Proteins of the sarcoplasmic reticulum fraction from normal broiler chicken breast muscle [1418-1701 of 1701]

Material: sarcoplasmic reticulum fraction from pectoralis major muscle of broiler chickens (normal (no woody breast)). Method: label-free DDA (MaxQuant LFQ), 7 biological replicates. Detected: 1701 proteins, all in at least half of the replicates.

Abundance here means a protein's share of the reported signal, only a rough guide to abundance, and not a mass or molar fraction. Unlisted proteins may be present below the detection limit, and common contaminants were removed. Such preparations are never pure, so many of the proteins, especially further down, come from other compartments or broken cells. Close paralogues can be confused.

Rank	Gene	Protein	Amount (ppm)	Found in
1418	PRKCDBP	Caveolae associated protein 2	12	7/7
1419	VKORC1L1	VKc domain-containing protein	12	7/7
1420	MRPL46	MRP-L46 domain-containing protein	12	7/7
1421	HSPB8	Heat shock protein family B (small) member 8	12	7/7
1422	TFRC	Transferrin receptor protein 1	12	7/7
1423	NCL	Nucleolin	12	5/7
1424	TRAP1	Uncharacterized protein	12	5/7
1425	ALDH3B2	Aldehyde dehydrogenase	11	7/7
1426	MGST3	Uncharacterized protein	11	5/7
1427	CYBB	FAD-binding FR-type domain-containing protein	11	5/7
1428	SYNCRIP	Uncharacterized protein	11	5/7
1429	NME3	Nucleoside diphosphate kinase	11	7/7
1430	BCKDHB	Transket_pyr domain-containing protein	11	5/7
1431	PCCA	Propionyl-CoA carboxylase subunit alpha	11	7/7
1432	A0A3Q2U9R9	Biotin carboxylation domain-containing protein	11	4/7
1433	RABL3	Rab-like protein 3	11	7/7
1434	CYGB	Cytoglobin	11	5/7
1435	UXS1	UDP-glucuronate decarboxylase 1	11	5/7
1436	CNPY3	Canopy FGF signaling regulator 3	11	6/7
1437	PTPRA	Receptor-type tyrosine-protein phosphatase alpha	11	6/7
1438	TMEM120A	Transmembrane protein 120A	11	7/7
1439	FGB	Fibrinogen beta chain	11	7/7
1440	PPP2R5A	Serine/threonine protein phosphatase 2A regulatory subunit	11	7/7
1441	PLIN2	Perilipin	11	7/7
1442	PDK4	Protein-serine/threonine kinase	11	4/7
1443	BNIP1	BCL2 interacting protein 1	11	7/7
1444	C3H1orf95	Uncharacterized protein	11	7/7
1445	SEC61B	Protein transport protein Sec61 subunit beta	11	7/7
1446	LOC396380	Glutathione S-transferase 3	11	5/7
1447	AP1M1	AP-1 complex subunit mu-1	11	5/7
1448	A0A3Q3A731	Uncharacterized protein	11	4/7
1449	DOCK1	Dedicator of cytokinesis 1	11	4/7
1450	TM9SF4	Transmembrane 9 superfamily member	11	4/7
1451	DNAJA3	DnaJ heat shock protein family (Hsp40) member A3	11	6/7
1452	CUL3	Cullin 3	11	7/7
1453	CRYZ	PKS_ER domain-containing protein	10	6/7
1454	EMB	Uncharacterized protein	10	4/7
1455	BLOC1S5	Biogenesis of lysosome-related organelles complex 1 subunit 5	10	7/7
1456	UFM1	Ubiquitin-fold modifier 1	10	5/7
1457	WARS	Tryptophanyl-tRNA synthetase	10	7/7
1458	OSBP	Oxysterol-binding protein	10	7/7
1459	BTC	Betacellulin	10	7/7
1460	DNAJC19	DnaJ heat shock protein family (Hsp40) member C19	10	6/7
1461	PTDSS1	Phosphatidylserine synthase 1	10	7/7
1462	TOM1	Target of Myb1 membrane trafficking protein	10	4/7
1463	SLC4A1	Band 3 anion transport protein	10	5/7
1464	EFR3A	EFR3 homolog A	10	7/7
1465	APEH	Peptidase_S9 domain-containing protein	10	7/7
1466	CTNNA1	Catenin alpha 1	9.9	5/7
1467	FN1	Fibronectin	9.8	5/7
1468	RTCA	RNA 3-terminal phosphate cyclase	9.8	7/7
1469	A0A3Q2U252	Pyr_redox_2 domain-containing protein	9.8	6/7
1470	COMP	Uncharacterized protein	9.7	6/7
1471	GULP1	GULP PTB domain containing engulfment adaptor 1	9.7	7/7
1472	HSPB2	SHSP domain-containing protein	9.6	5/7
1473	akr	Aldo-keto reductase	9.6	4/7
1474	HPRT1	Hypoxanthine-guanine phosphoribosyltransferase	9.6	7/7
1475	COL1A1	Collagen alpha-1(I) chain	9.5	6/7
1476	CD276	Uncharacterized protein	9.5	6/7
1477	BCHE	Carboxylic ester hydrolase	9.5	5/7
1478	MAN2A2	Alpha-mannosidase	9.4	5/7
1479	TAGLN	Transgelin	9.3	7/7
1480	CHMP5	Uncharacterized protein	9.3	5/7
1481	HSD17B11L	Uncharacterized protein	9.2	7/7
1482	NUTF2	NTF2 domain-containing protein	9.1	5/7
1483	PSAP	Prosaposin	9.1	4/7
1484	ROCK2	Rho associated coiled-coil containing protein kinase 2	9.1	7/7
1485	PACSIN2	Protein kinase C and casein kinase substrate in neurons protein 2	9	5/7
1486	THNSL2	Threonine synthase like 2	9	5/7
1487	STX7	t-SNARE coiled-coil homology domain-containing protein	9	7/7
1488	MTAP	S-methyl-5-thioadenosine phosphorylase	9	6/7
1489	NGLY1	Peptide-N(4)-(N-acetyl-beta-glucosaminyl)asparagine amidase	8.9	6/7
1490	EIF3K	Eukaryotic translation initiation factor 3 subunit K	8.9	6/7
1491	CD74	Uncharacterized protein	8.8	4/7
1492	SYNE2	Spectrin repeat containing nuclear envelope protein 2	8.8	5/7
1493	PRKCA	Protein kinase C	8.7	4/7
1494	GLRX5	Glutaredoxin domain-containing protein	8.7	5/7
1495	MRAS	Muscle RAS onco homolog	8.6	4/7
1496	AMY1A	Alpha-amylase	8.6	7/7
1497	RNPEP	Arginyl aminopeptidase	8.6	4/7
1498	A0A1D5P2S8	Uncharacterized protein	8.6	6/7
1499	MYBPC1	Myosin binding protein C, slow type	8.6	4/7
1500	HSPA12A	Heat shock protein family A (Hsp70) member 12A	8.6	6/7
1501	RWDD1	RWD domain-containing protein	8.6	6/7
1502	TCIRG1	V-type proton ATPase subunit a	8.5	7/7
1503	ATP11B	Phospholipid-transporting ATPase	8.5	6/7
1504	PRODH	Proline dehydrogenase	8.5	4/7
1505	PLOD2	Procollagen-lysine,2-oxoglutarate 5-dioxygenase 2	8.5	5/7
1506	CR1L	Uncharacterized protein	8.5	4/7
1507	GMPR	GMP reductase	8.5	5/7
1508	NANS	AFP-like domain-containing protein	8.4	7/7
1509	SKIC8	Superkiller complex protein 8	8.4	4/7
1510	ACP2	Uncharacterized protein	8.4	5/7
1511	DIAPH2	Uncharacterized protein	8.4	7/7
1512	SRP14	Uncharacterized protein	8.4	7/7
1513	SNAP29	t-SNARE coiled-coil homology domain-containing protein	8.3	6/7
1514	INPP1	Uncharacterized protein	8.3	7/7
1515	UBE2O	Ubiquitin conjugating enzyme E2 O	8.2	5/7
1516	TBCD	Tubulin-specific chaperone D	8.2	6/7
1517	ACO1	Cytoplasmic aconitate hydratase	8.2	4/7
1518	RPL32	Uncharacterized protein	8.2	4/7
1519	SLC27A1	AMP-binding domain-containing protein	8.1	7/7
1520	DHRS7	Dehydrogenase/reductase 7	8.1	7/7
1521	RAD23A	RAD23 homolog A, nucleotide excision repair protein	8.1	6/7
1522	TRAPPC3	Trafficking protein particle complex subunit 3	8	7/7
1523	SDF2L1	Stromal cell derived factor 2 like 1	8	4/7
1524	EIF5B	Tr-type G domain-containing protein	8	4/7
1525	GSPT2	Tr-type G domain-containing protein	8	4/7
1526	HDLBP	Vigilin	8	7/7
1527	THYN1	Thymocyte nuclear protein 1	7.9	5/7
1528	SUCLG2	Succinate--CoA ligase	7.9	6/7
1529	ITGA9	Integrin_alpha2 domain-containing protein	7.9	6/7
1530	EXOC1	Exocyst complex component 1	7.9	7/7
1531	CUL1	Cullin 1	7.8	6/7
1532	P2RX5	P2X purinoceptor	7.8	5/7
1533	ARIH1	RBR-type E3 ubiquitin transferase	7.8	6/7
1534	TMEM245	Transmembrane protein 245	7.8	6/7
1535	RNF170	RNF170 protein	7.7	7/7
1536	A0A3Q2U1X8	Uncharacterized protein	7.7	5/7
1537	CAPRIN1	Cytoplasmic activation-proliferation-associated protein 1	7.7	5/7
1538	RBX1	RING-type domain-containing protein	7.6	5/7
1539	FAM171A1	Family with sequence similarity 171 member A1	7.6	6/7
1540	TMOD3	Uncharacterized protein	7.5	5/7
1541	CIAPIN1	Anamorsin	7.5	6/7
1542	SLC25A42	Solute carrier family 25 member 42	7.5	6/7
1543	LOC100857892	NIDO domain-containing protein	7.4	5/7
1544	COL3A1	Collagen alpha-1(III) chain	7.4	5/7
1545	SRSF3	RRM domain-containing protein	7.4	4/7
1546	CA9	Carbonic anhydrase 9	7.3	5/7
1547	PLD1	Phospholipase	7.3	5/7
1548	TARS	AA_TRNA_LIGASE_II domain-containing protein	7.2	7/7
1549	ACYP1	Acylphosphatase-1	7.2	6/7
1550	RAB4A	RAB4A, member RAS oncogene family	7.1	7/7
1551	A0A1D5PTM2	Uncharacterized protein	7.1	5/7
1552	PPP2R5E	Serine/threonine protein phosphatase 2A regulatory subunit	7	5/7
1553	TIMMDC1	Uncharacterized protein	7	6/7
1554	CTSB	Cathepsin B	6.9	5/7
1555	DNAJC7	Uncharacterized protein	6.9	7/7
1556	ATP6V1C1	V-type proton ATPase subunit C	6.8	5/7
1557	PRXL2A	Peroxiredoxin-like 2A	6.8	5/7
1558	OPA3	Outer mitochondrial membrane lipid metabolism regulator OPA3	6.8	4/7
1559	COQ5	2-methoxy-6-polyprenyl-1,4-benzoquinol methylase, mitochondrial	6.8	4/7
1560	CNNM4	Cyclin and CBS domain divalent metal cation transport mediator 4	6.8	7/7
1561	POPDC3	Popeye domain-containing protein 3	6.7	5/7
1562	PDAP1	PDGFA associated protein 1	6.7	7/7
1563	SRSF6	Uncharacterized protein	6.7	6/7
1564	CAST	Uncharacterized protein	6.7	5/7
1565	BZW1	eIF5-mimic protein 2	6.7	7/7
1566	MAP2K6	Mitogen-activated protein kinase kinase 6	6.7	4/7
1567	SORT1	Sortilin	6.6	4/7
1568	CZH9orf64	Queuosine salvage protein	6.6	4/7
1569	TIMM21	Translocase of inner mitochondrial membrane 21	6.6	4/7
1570	SCPEP1	Carboxypeptidase	6.6	4/7
1571	CILP	Cartilage intermediate layer protein	6.5	4/7
1572	PPL	Periplakin	6.5	7/7
1573	HNRNPH3	Uncharacterized protein	6.5	7/7
1574	PLXNA4	Plexin A4	6.5	4/7
1575	RPS27	40S ribosomal protein S27	6.5	5/7
1576	SCAMP4	Secretory carrier-associated membrane protein	6.4	7/7
1577	FYN/YRK	Tyrosine-protein kinase Fyn	6.4	7/7
1578	FBXL20	F-box and leucine rich repeat protein 20	6.4	6/7
1579	RHOQ	Uncharacterized protein	6.4	7/7
1580	CD34	CD34 molecule	6.3	5/7
1581	MRPS5	S5 DRBM domain-containing protein	6.3	7/7
1582	VPS36	Vacuolar protein sorting 36 homolog	6.3	6/7
1583	VPS25	Vacuolar protein sorting 25 homolog	6.3	6/7
1584	FBXO22	FIST_C domain-containing protein	6.2	5/7
1585	EGFR	Epidermal growth factor receptor	6.2	6/7
1586	SELENOT	Thioredoxin reductase-like selenoprotein T	6.2	4/7
1587	JAM3	Junctional adhesion molecule 3	6.2	5/7
1588	PARVA	Parvin alpha	6.1	5/7
1589	F13A1	TGc domain-containing protein	6.1	5/7
1590	GPC4	Glypican 4	6.1	5/7
1591	RAB34	RAB34, member RAS oncogene family	6.1	4/7
1592	LLGL1	LLGL scribble cell polarity complex component 1	5.9	6/7
1593	DBN1	Drebrin	5.9	7/7
1594	LOC772071	Prefoldin subunit 3	5.9	4/7
1595	CLIC4	Chloride intracellular channel 4	5.8	6/7
1596	AUP1	AUP1 lipid droplet regulating VLDL assembly factor	5.8	6/7
1597	NT5C2	Cytosolic purine 5'-nucleotidase	5.7	4/7
1598	A0A1D5NXZ5	4_1_CTD domain-containing protein	5.7	4/7
1599	SCARA5	Scavenger receptor class A member 5	5.6	4/7
1600	SCO2	SCO cytochrome c oxidase assembly protein 2	5.6	5/7
1601	CKAP5	Uncharacterized protein	5.5	7/7
1602	ANTXR2	ANTXR cell adhesion molecule 2	5.4	5/7
1603	ADGRL2	Uncharacterized protein	5.4	6/7
1604	Q08393	Glutathione S-transferase	5.4	4/7
1605	LOC415664	NADB-LER5	5.4	6/7
1606	PPA2	Pyrophosphatase (inorganic) 2	5.4	4/7
1607	P4HA2	Prolyl 4-hydroxylase subunit alpha-2	5.3	4/7
1608	GMPPB	NTP_transferase domain-containing protein	5.3	5/7
1609	ADPRS	ADP-ribosylhydrolase ARH3	5.3	4/7
1610	COPE	Coatomer subunit epsilon	5.3	4/7
1611	ATAD1	ATPase family AAA domain containing 1	5.2	4/7
1612	ENDOG	Endonuclease G	5.2	4/7
1613	ALPK3	Alpha kinase 3	5.2	5/7
1614	IVNS1ABP	Influenza virus NS1A binding protein	5.2	5/7
1615	SYNM	IF rod domain-containing protein	5.1	6/7
1616	GPHN	Gephyrin	5.1	4/7
1617	PLXDC2	Plexin domain containing 2	5.1	6/7
1618	PAK2	Non-specific serine/threonine protein kinase	5.1	4/7
1619	SYNJ2BP	PDZ domain-containing protein	5	4/7
1620	ITGB1BP2	Integrin subunit beta 1 binding protein 2	5	7/7
1621	A0A3Q3A8X7	ASPSCR1 tether for SLC2A4, UBX domain containing	5	4/7
1622	ASL2	Argininosuccinate lyase	4.9	6/7
1623	ECH1	Enoyl-CoA hydratase 1	4.9	6/7
1624	ABCG2	ATP-binding cassette sub-family G member 2	4.9	4/7
1625	SLC8A3	Uncharacterized protein	4.9	6/7
1626	CUL2	CULLIN_2 domain-containing protein	4.8	4/7
1627	BCKDHA	2-oxoisovalerate dehydrogenase subunit alpha	4.8	4/7
1628	MAP7D3	Uncharacterized protein	4.8	5/7
1629	ADAM10	Uncharacterized protein	4.8	5/7
1630	ABCC4	Uncharacterized protein	4.7	5/7
1631	TRPV2	Transient receptor potential cation channel subfamily V member 2	4.7	5/7
1632	KHSRP	Far upstream element-binding protein 2	4.7	7/7
1633	MTUS1	Microtubule associated scaffold protein 1	4.5	5/7
1634	LOC100858814	Pribosyltran domain-containing protein	4.5	4/7
1635	cRhoB	GTP-binding protein	4.5	7/7
1636	A0A1D5PTS7	FERM domain-containing protein	4.4	4/7
1637	TMEM259	Transmembrane protein 259	4.3	7/7
1638	WFS1	Wolframin ER transmembrane glycoprotein	4.3	4/7
1639	COL1A2	Collagen alpha-2(I) chain	4.2	4/7
1640	GPAT3	Glycerol-3-phosphate acyltransferase 3	4.2	7/7
1641	MYOT	Myotilin	4.1	5/7
1642	LOC112531384	AAA_lid_3 domain-containing protein	4.1	5/7
1643	AP1B1	AP complex subunit beta	4	4/7
1644	MT-ATP6	ATP synthase F(0) complex subunit a	4	5/7
1645	TM9SF2	Transmembrane 9 superfamily member	4	4/7
1646	FXR1	Uncharacterized protein	3.9	7/7
1647	Ufd1l	Ubiquitin fusion-degradation 1-like protein	3.9	4/7
1648	KYAT3	Kynurenine aminotransferase 3	3.9	4/7
1649	SYNPO2	Synaptopodin 2	3.8	5/7
1650	ABCB7	ATP binding cassette subfamily B member 7	3.8	4/7
1651	GRPEL1	GrpE protein homolog	3.8	6/7
1652	ATL1	Atlastin GTPase 1	3.8	6/7
1653	PGR2/3	C-type lectin domain-containing protein	3.8	7/7
1654	DDX6	Probable ATP-dependent RNA helicase DDX6	3.7	4/7
1655	ADPGK	Uncharacterized protein	3.7	4/7
1656	NUDT9	Nudix hydrolase 9	3.6	5/7
1657	NUDCD3	NudC domain containing 3	3.6	7/7
1658	CAT	Catalase	3.6	4/7
1659	CTSZ	Cathepsin Z	3.6	7/7
1660	CSDE1	Uncharacterized protein	3.5	4/7
1661	LOC426820	Uncharacterized protein	3.5	4/7
1662	SLC1A4	Solute carrier family 1 member 4	3.5	4/7
1663	LOC107049501	Proliferation and apoptosis adaptor protein 15	3.5	5/7
1664	ACOT13	Acyl-CoA thioesterase 13	3.5	5/7
1665	MARCKSL1	Uncharacterized protein	3.5	5/7
1666	DNAJA4	DnaJ heat shock protein family (Hsp40) member A4	3.4	4/7
1667	FMNL2	Formin like 2	3.1	5/7
1668	SBDS	Ribosome maturation protein SBDS	3.1	5/7
1669	TMEM19	Transmembrane protein 19	3	7/7
1670	AOC3	Amine oxidase	3	4/7
1671	DNAJC25	J domain-containing protein	3	7/7
1672	SVIP	Uncharacterized protein	3	4/7
1673	HNRNPA2B1	Uncharacterized protein	2.9	5/7
1674	TMCC1	Transmembrane and coiled-coil domain family 1	2.8	4/7
1675	SPAG9	Sperm associated antigen 9	2.7	7/7
1676	GLA	Alpha-galactosidase	2.7	4/7
1677	LIMA1	LIM domain and actin binding 1	2.6	5/7
1678	SLK	STE20 like kinase	2.6	6/7
1679	EIF2B	Eukaryote initiation factor 2 beta	2.6	6/7
1680	GALK2	Uncharacterized protein	2.6	5/7
1681	NAE1	NEDD8-activating enzyme E1 regulatory subunit	2.4	4/7
1682	LOC107056441	Coronin	2.4	5/7
1683	CLASP2	Uncharacterized protein	2.4	6/7
1684	PMPCA	Uncharacterized protein	2.3	4/7
1685	PTMA	Uncharacterized protein	2.3	7/7
1686	CALD1	Caldesmon	2.2	6/7
1687	NHLRC2	NHL repeat-containing protein 2	2.1	4/7
1688	A0A3Q3AKJ5	Uncharacterized protein	2	4/7
1689	MRPL24	Mitochondrial ribosomal protein L24	1.9	5/7
1690	ASB5	Ankyrin repeat and SOCS box containing 5	1.8	5/7
1691	A0A3Q3APC4	Uncharacterized protein	1.5	4/7
1692	HNRNPA1	Uncharacterized protein	1.5	6/7
1693	ATPIF1	Uncharacterized protein	1.3	4/7
1694	DAGLB	Lipase_3 domain-containing protein	1.1	6/7
1695	DMBT1	Uncharacterized protein	0.99	4/7
1696	TRAM1L1	TLC domain-containing protein	0.95	6/7
1697	MAP7D1	MAP7 domain containing 1	0.72	5/7
1698	LOC107050955	SH3 domain-containing protein	0.59	4/7
1699	TRIM25	Tripartite motif containing 25	0.36	4/7
1700	DENR	Density-regulated protein	0.36	4/7
1701	DNAJC8	DnaJ heat shock protein family (Hsp40) member C8	0.25	4/7